**PS 24:0_18:2**

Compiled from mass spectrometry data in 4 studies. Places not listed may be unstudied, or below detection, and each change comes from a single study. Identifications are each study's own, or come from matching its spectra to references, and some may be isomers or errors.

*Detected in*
- blood plasma (Homo sapiens) [2 studies]
- ear skin (Mus musculus) [2 studies]
- aerial parts (Oryza sativa) [1 study]
- aerial parts (Solanum melongena) [1 study]